## Mus musculus Parn (Poly(A)-specific ribonuclease PARN) [Q8VDG3]

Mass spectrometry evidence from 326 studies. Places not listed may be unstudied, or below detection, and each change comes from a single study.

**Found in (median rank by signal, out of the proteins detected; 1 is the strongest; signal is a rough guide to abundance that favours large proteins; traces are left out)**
• primary neurons; rank 540 of 9200 (1 study)
• cortical GFP-negative cells; rank 530 of 3900 (2 studies, 490 to 560)
• B16-F10 cells; rank 820 of 7400 (1 study)
• NSC-34 cells; rank 940 of 6300 (1 study)
• LLC cells; rank 1000 of 5500 (1 study)
• lymph node T cells; rank 1100 of 7000 (1 study)
• Hoxb8 progenitor cells; rank 1000 of 4800 (1 study)
• B16 cells; rank 1300 of 5600 (1 study)
• activated splenocytes; rank 1300 of 5000 (1 study)
• Neuro-2a cells; rank 1600 of 6900 (3 studies, 500 to 3200)
• blood progenitor cells; rank 1800 of 8300 (1 study)
• forebrain; rank 1800 of 7600 (1 study)
• preCFU-E bone marrow progenitors; rank 1400 of 4400 (1 study)
• naive CD8+ T cells; rank 1500 of 4700 (2 studies, 1000 to 1900)
• preMegE bone marrow progenitors; rank 1400 of 4200 (1 study)
• spleen B cells; rank 1600 of 5900 (2 studies, 1400 to 1900)
• retinal progenitor cells; rank 1500 of 4700 (1 study)
• spleen T cells; rank 1200 of 3300 (1 study)
• activated B cells; rank 1900 of 7800 (2 studies, 1600 to 2300)
• spermatocytes; rank 1800 of 7000 (1 study)
• B cells; rank 1700 of 6000 (3 studies, 660 to 2200)
• Hepa 1-6 cells; rank 1900 of 7800 (1 study)
• marginal zone B cells; rank 1600 of 4900 (1 study)
• splenic marginal zone B cells; rank 1600 of 4900 (1 study)
• kidney medullary cells; rank 1500 of 4200 (1 study)
• pluripotent stem cells; rank 1900 of 7000 (1 study)
• ML-1 cells; rank 1900 of 7000 (1 study)
• N9 microglia; rank 1900 of 6300 (1 study)
• Th2 cells; rank 2100 of 7200 (2 studies, 1700 to 2400)
• CD8+ T cells; rank 2000 of 6600 (13 studies, middle half 1500 to 2400)
• microglia; rank 1900 of 6100 (8 studies, middle half 1700 to 2700)
• lung fibroblasts; rank 2100 of 7100 (1 study)
• IMG microglial cells; rank 2200 of 7700 (2 studies, 1700 to 2600)
• LM3 cells; rank 1900 of 5800 (1 study)
• spermatogonia; rank 1900 of 5900 (2 studies, 1800 to 2000)
• activated CD4+ T cells; rank 1700 of 4600 (2 studies, 1400 to 2000)
• fibroblasts; rank 2000 of 6400 (2 studies, 1800 to 2300)
• gastruloids; rank 1800 of 5000 (1 study)
• MH22a cells; rank 2100 of 6300 (1 study)
• podocytes; rank 2300 of 7400 (1 study)
• primary myoblasts; rank 2000 of 6000 (1 study)
• NIH-3T3 cells; rank 1900 of 5300 (6 studies, 1500 to 3700)
• MIN6 cells; rank 2400 of 8300 (1 study)
• CD4+ T cells; rank 2300 of 7100 (7 studies, 1000 to 2500)
• Ba/F3 cells; rank 2000 of 5300 (2 studies, 1800 to 2200)
• muscle stem cells; rank 2100 of 5900 (2 studies, 2000 to 2200)
• embryonic stem cells; rank 2000 of 5100 (22 studies, middle half 1600 to 2300)
• cortical astrocytes; rank 2200 of 6500 (1 study)
• inhibitory forebrain neurons; rank 1700 of 3800 (1 study)
• nucleus pulposus; rank 1800 of 4300 (1 study)
• hematopoietic progenitor cells; rank 2300 of 6600 (1 study)
• neocortex; rank 2000 of 5100 (1 study)
• BV-2 cells; rank 2300 of 6200 (3 studies, 1100 to 3900)
• spleen; rank 2400 of 7000 (10 studies, middle half 2100 to 2700)
• naive CD4+ T cells; rank 1800 of 3800 (2 studies, 1600 to 2000)
• ovary; rank 2400 of 6900 (2 studies, 2400 to 2500)
• forebrain excitatory neurons; rank 2000 of 4700 (1 study)
• skin fibroblasts; rank 2100 of 5400 (1 study)
• spinal cord macrophages; rank 2700 of 8400 (1 study)
• colon epithelial cells; rank 2400 of 6800 (3 studies, 1800 to 3900)
• immortalized bone marrow-derived macrophages; rank 2100 of 5100 (3 studies, 1400 to 3200)
• cytotoxic T cells; rank 2400 of 6600 (5 studies, 2200 to 2900)
• E0771 cells; rank 2300 of 6000 (1 study)
• hepatoma cells; rank 2800 of 8600 (1 study)
• Th17 cells; rank 2000 of 4600 (2 studies, 1900 to 2200)
• T-cell blasts; rank 2000 of 4100 (1 study)
• bone marrow inflammatory monocytes; rank 2500 of 6700 (1 study)
• lineage-negative bone marrow cells; rank 2000 of 4000 (1 study)
• AML cells; rank 2300 of 5600 (1 study)
• T cells; rank 2600 of 6800 (2 studies, 2200 to 2900)
• cerebral cortex; rank 2600 of 7200 (3 studies, 1500 to 5500)
• head; rank 2400 of 5800 (1 study)
• bone marrow pro/pre-B cells; rank 2000 of 4200 (1 study)
• thymus; rank 2800 of 7800 (3 studies, 1900 to 3200)
• spinal cord neural stem cells; rank 2300 of 5400 (1 study)
• peritoneal mast cells; rank 2200 of 4700 (1 study)
• cortical neurons (Mus musculus with West Nile virus); rank 2300 of 4800 (1 study)
• MEF cells; rank 2300 of 5100 (1 study)
• mIMCD-3 cells; rank 2400 of 5100 (2 studies, 2100 to 2600)
• γδT17 cells; rank 2600 of 6100 (1 study)
• muscle satellite cells; rank 1700 of 2700 (1 study)
• glomeruli; rank 3300 of 9700 (1 study)
• pancreatic epithelial cells; rank 2500 of 5400 (1 study)
• pre-B cells; rank 1900 of 3000 (2 studies, 1600 to 2100)
• pancreatic islets; rank 2900 of 7200 (4 studies, 2600 to 4200)
• peritoneal exudate cells; rank 2400 of 4700 (1 study)
• embryonic fibroblasts; rank 2700 of 6400 (18 studies, middle half 2000 to 3400)
• CGR8 cells; rank 2700 of 6000 (1 study)
• natural killer cells; rank 2400 of 4600 (1 study)
• neural retina; rank 2800 of 6200 (2 studies, 2700 to 2900)
• bone marrow; rank 3100 of 7600 (2 studies, 1900 to 4300)
• spinal cord stem cell cultures; rank 2500 of 4900 (1 study)
• embryonic cerebral cortex; rank 2800 of 6200 (2 studies, 2800 to 2900)
• colon epithelium (Mus musculus with Citrobacter rodentium); rank 2900 of 6300 (1 study)
• colon (Mus musculus with Citrobacter rodentium); rank 2500 of 4700 (1 study)
• somites; rank 3100 of 7500 (1 study)
• hippocampus; rank 3100 of 7300 (5 studies, 1000 to 4500)
• retina; rank 2900 of 6100 (5 studies, 2600 to 4700)
• testis; rank 3300 of 7800 (4 studies, 3000 to 4700)
• anterior presomitic mesoderm; rank 3300 of 7500 (1 study)
• posterior presomitic mesoderm; rank 3200 of 7400 (1 study)
• intestinal epithelial cells; rank 3200 of 7300 (1 study)
• cortical neurons; rank 2800 of 5500 (5 studies, 2000 to 3400)
• cardiac outflow tract; rank 3000 of 6200 (1 study)
• embryo; rank 2800 of 5400 (2 studies, 2200 to 3400)
• tenocytes; rank 3000 of 6200 (1 study)
• C2C12 cells; rank 3000 of 6100 (2 studies, 2800 to 3200)
• paw skin; rank 3200 of 6900 (2 studies, 2900 to 3500)
• liver; rank 3000 of 6000 (35 studies, middle half 2700 to 3600)
• bEnd.3 cells; rank 2900 of 5300 (2 studies, 2600 to 3100)
• stomach; rank 3500 of 8000 (2 studies, 3200 to 3800)
• peritoneal macrophages; rank 3200 of 6800 (1 study)
• fetal liver HSPCs; rank 2300 of 3300 (1 study)
• MutuDC cells; rank 3200 of 6400 (1 study)
• diaphragm; rank 3100 of 6100 (1 study)
• blastocyst; rank 2700 of 4400 (3 studies, 2200 to 3300)
• GT1-7 cells; rank 2400 of 3700 (1 study)
• RAW264.7 cells; rank 2900 of 5300 (3 studies, 2200 to 3700)
• neural stem cells; rank 2600 of 4000 (3 studies, 2200 to 2600)
• embryo head; rank 3500 of 7400 (1 study)
• jejunum; rank 3600 of 7600 (2 studies, 3500 to 3600)
• immortalized macrophages; rank 2900 of 4900 (1 study)
• mini-oocytes; rank 3200 of 6000 (1 study)
• pancreatic cancer cells; rank 3500 of 7100 (1 study)
• macrophages; rank 3100 of 5500 (2 studies, 3000 to 3100)
• hepatocytes; rank 3500 of 7100 (2 studies, 3200 to 3800)
• intestinal organoids; rank 3100 of 5300 (2 studies, 2400 to 3800)
• C2C12 myotubes; rank 3100 of 5400 (2 studies, 2300 to 4000)
• colon; rank 4000 of 8800 (3 studies, 4000 to 4400)
• gastric epithelial cells; rank 2800 of 4400 (1 study)
• small cell lung cancer cells; rank 3200 of 5700 (1 study)
• dorsal root ganglion; rank 4000 of 8800 (2 studies, 3800 to 4200)
• J774A.1 cells; rank 3300 of 5900 (1 study)
• cerebellum; rank 3400 of 6300 (2 studies, 2500 to 4400)
• neuroblastoma tumor; rank 3900 of 8200 (2 studies, 3700 to 4200)
• round spermatids; rank 3700 of 7000 (1 study)
• splenic red pulp macrophages; rank 3600 of 6400 (1 study)
• cortical cultures (Mus musculus with Human alphaherpesvirus 1); rank 2900 of 4100 (1 study)
• pancreas; rank 3900 of 7400 (2 studies, 3500 to 4300)
• iKras PDAC cells; rank 3200 of 5100 (1 study)
• Paneth cells (Mus musculus with Salmonella enterica); rank 3000 of 4600 (1 study)
• Paneth cells; rank 3000 of 4600 (1 study)
• lung adenocarcinoma cells; rank 3400 of 5500 (1 study)
• kidney; rank 3600 of 6300 (8 studies, middle half 3100 to 4400)
• AML12 cells; rank 3500 of 5800 (2 studies, 2800 to 4200)
• lung; rank 4100 of 7900 (7 studies, 3400 to 5200)
• bone marrow-derived macrophages; rank 4100 of 7800 (3 studies, 3300 to 4200)
• subcutaneous adipose tissue; rank 4400 of 8700 (1 study)
• preosteoclasts; rank 3500 of 5600 (1 study)
• cancer-associated fibroblasts; rank 3500 of 5500 (1 study)
• pancreatic cancer organoids; rank 3400 of 5100 (1 study)
• visceral adipose tissue; rank 4500 of 8700 (1 study)
• BMA3.1A7 cells; rank 3600 of 5500 (1 study)
• astrocytes; rank 4100 of 6800 (2 studies, 3500 to 4800)
• forearm bone; rank 4000 of 6400 (1 study)
• kidney glomerulus; rank 4700 of 8800 (1 study)
• mast cells; rank 4100 of 6600 (1 study)
• thoracic aorta; rank 4500 of 7900 (1 study)
• gonadal white adipocytes; rank 4500 of 7600 (1 study)
• brain; rank 4800 of 8600 (4 studies, 3900 to 5900)
• femur; rank 4100 of 6200 (1 study)
• liver sinusoidal endothelial cells; rank 4200 of 6500 (1 study)
• brown adipose tissue; rank 4700 of 7900 (1 study)
• small intestine; rank 4400 of 6900 (1 study)
• pelvis; rank 4200 of 6100 (1 study)
• kidney tubules; rank 4400 of 6600 (1 study)
• cultured microglia; rank 4600 of 7000 (1 study)
• striatum; rank 4900 of 7700 (2 studies, 4400 to 5300)
• intestine; rank 4900 of 7800 (2 studies, 4800 to 5000)
• thalamus; rank 5900 of 8800 (1 study)

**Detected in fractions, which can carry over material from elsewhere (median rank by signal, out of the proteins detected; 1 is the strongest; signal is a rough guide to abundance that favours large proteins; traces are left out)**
• pluripotent stem cells, chromatin; rank 780 of 5600 (1 study)
• epiblast stem cells, chromatin; rank 680 of 4000 (1 study)
• early differentiated embryonic stem cells, chromatin; rank 740 of 4200 (1 study)
• embryonic stem cells, nucleus; rank 920 of 4900 (2 studies, 480 to 1400)
• embryonic stem cells, chromatin; rank 890 of 3900 (4 studies, 780 to 1000)
• mesothelial cells, membranes; rank 1200 of 6000 (1 study)
• embryonic stem cells, mitotic chromosomes; rank 860 of 3100 (1 study)
• mesothelial cells, cytosol; rank 1200 of 4200 (1 study)

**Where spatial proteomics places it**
• nucleus; liver

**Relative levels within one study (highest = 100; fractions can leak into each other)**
• microglia 100, BV-2 cells 21, cultured microglia 11
• paw skin 100, dorsal root ganglion 70, dorsal spinal cord 44, sciatic nerve 43

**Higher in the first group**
• NAE1 knockout vs wild type — activated CD8+ T cells from mice — 2.3× (n=4)
• 4F mini-oocytes (day 21) vs in vivo fully grown oocytes — oocyte-like cells (mini-oocytes) induced in culture from mouse embryonic stem cells vs fully grown oocytes collected from ovaries of mice — 2.5× (n=3)
• spared nerve injury vs sham surgery, 14 days after — sciatic nerve of 4-week-old male mice — 1.6× (n=6)
• young plasma sEV injection vs PBS injection — testis of 21-month-old male C57BL/6J mice — 1.4× (n=4)

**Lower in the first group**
• Compound 27 Elovl1 inhibitor (5 days) vs vehicle — cytoplasmic fraction of bone marrow cells from INR leukemic mice co-cultured with bone marrow endothelial cells — 1.6× (n=3)
• 2iL to serum/LIF for 1 day vs 2iL — mouse E14Tg2a embryonic stem cells — 1.5× (n=3)
• Pam3CSK4 priming then transfected Kdo2-lipid A vs untreated — immortalized bone-marrow-derived macrophages from mice — 1.7× (n=3)
• 4 weeks vs 1 week of age — kidney of C57BL/6J mice — 2.1× (n=10)
• ethanol vs untreated, in wild-type cells — mouse kidney medullary (KM) cells — 1.8× (n=3)
• 450 mOsm/l medium vs 350 mOsm/l control, both at 37 °C — quiescent primary lung fibroblasts from mice, grown to confluence in culture — 1.4× (n=2)
• IL-4 vs untreated — cultured primary mouse mast cells — 1.7× (n=4)
• IgE and IL-4 vs untreated — cultured primary mouse mast cells — 1.9× (n=4)
• IL-4 and IL-33 vs untreated — cultured primary mouse mast cells — 1.8× (n=4)
• IgE, IL-4 and IL-33 vs untreated — cultured primary mouse mast cells — 1.7× (n=4)
• postnatal day 5 vs day 2 — oocytes isolated from mouse ovaries — 2.5× (n=6)
• beta-cell Vps41 knockout vs floxed control — pancreatic islets of female mice — 1.8× (n=3)
• HDAC1 knockout vs wild type, under classical Th2 polarisation — in vitro polarised CD4+ T cells from spleen and lymph nodes of mice — 1.5× (n=4)

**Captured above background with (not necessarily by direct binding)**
• MECP2 BioID pull-down vs luciferase BioID control — BioID streptavidin pull-downs from cultured mouse cortical neurons — 2.6× (n=3)
• microcystin-LR beads vs empty beads, double knockout cells — microcystin-LR bead pull-downs from mouse embryonic fibroblasts — 2.2× (n=3)
• 5' cap ssRNA vs 5' hydroxyl ssRNA — nucleic acid affinity pull-downs from lysates of mouse RAW 264.7 macrophages — quantified only in ssRNA-CAP (n=4)
• 5' cap0 ssRNA vs 5' hydroxyl ssRNA — nucleic acid affinity pull-downs from lysates of mouse RAW 264.7 macrophages — quantified only in ssRNA-CAP0 (n=4)
• 5' cap1 ssRNA vs 5' hydroxyl ssRNA — nucleic acid affinity pull-downs from lysates of mouse RAW 264.7 macrophages — quantified only in ssRNA-CAP1 (n=4)
• 5' cap0 dsRNA vs 5' hydroxyl dsRNA — nucleic acid affinity pull-downs from lysates of mouse RAW 264.7 macrophages — 1000× (n=4)

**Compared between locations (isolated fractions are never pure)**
• MoVes vs large EVs — extracellular vesicles from mouse 4T1 breast cancer cells — 13× lower (n=3)
• GFP-positive interneurons vs GFP-negative cells, both sham — Mus musculus — 5.9× lower (n=6)
• dorsal spinal cord vs dorsal root ganglia — Mus musculus — 1.6× lower (n=6)
• kidney vs brain — Mus musculus — 1.3× higher (n=2)
• liver vs brain — Mus musculus — 1.6× higher (n=2)
• nucleus vs whole cell input — mouse neural stem cells — 1.9× higher (n=4)
• pDC vs cDC1 — Mus musculus — 1.7× higher (n=4)
• TIS vs parental cell lysate — Mus musculus T-cell blasts — 5.7× lower (n=3)
• exosomes vs parental cell lysate — Mus musculus T-cell blasts — 1.6× lower (n=3)

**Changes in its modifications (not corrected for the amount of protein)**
• S556 phosphorylation (Q8VDG3): Ybx1 shRNA knockdown vs non-targeting shRNA — mouse Ba/F3 pro-B cells expressing JAK2 V617F — 1.7× lower (n=4)
• S569 phosphorylation (Q8VDG3): 450 mOsm/l medium vs 350 mOsm/l control, both at 37 °C — quiescent primary lung fibroblasts from mice, grown to confluence in culture — 1.5× lower (n=2)
• S569 phosphorylation (Q8VDG3): day 3 vs day 1 after plating, Erk1 R84H — mouse NIH3T3 cell clones stably expressing human Erk1 — 2.2× higher (n=3)
• S573 phosphorylation (Q8VDG3): quizartinib (24 h) vs untreated — mouse Ba/F3 cells expressing FLT3-ITD with the insertion in the juxtamembrane domain — 1.9× higher (n=4)
• S573 phosphorylation (Q8VDG3): day 3 vs day 1 after plating, Erk1 R84H — mouse NIH3T3 cell clones stably expressing human Erk1 — 7.6× higher (n=3)
• S573 phosphorylation (Q8VDG3): Fgfr2 lacking exon 18 fused to Bicc1 vs full-length Fgfr2 fused to Bicc1 — mouse NMuMG mammary epithelial cells stably expressing the indicated construct — 1.9× lower (n=3)
• S575 phosphorylation (Q8VDG3): 32 °C vs 37 °C, both in 350 mOsm/l medium — quiescent primary lung fibroblasts from mice, grown to confluence in culture — 1.4× higher (n=2)